ZEAMMB73_Zm00001d016691, Copper transport protein CCH, Zea mays

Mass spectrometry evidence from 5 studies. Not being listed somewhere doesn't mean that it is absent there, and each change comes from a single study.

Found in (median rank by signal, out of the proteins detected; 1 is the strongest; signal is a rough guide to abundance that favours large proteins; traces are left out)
leaf; no. 140 of 1700 (1 study)
leaf (Zea mays with Bipolaris maydis); no. 100 of 680 (1 study)
root; no. 740 of 1600 (2 studies, 210 to 1300)

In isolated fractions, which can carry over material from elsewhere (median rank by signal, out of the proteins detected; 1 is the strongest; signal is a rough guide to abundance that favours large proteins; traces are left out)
leaf, depleted of abundant proteins; no. 100 of 2100 (1 study)

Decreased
drought (10 days) vs well-watered, in inbred B73 — RuBisCO-depleted leaf extracts of maize inbred B73 — 2.8× (n=3)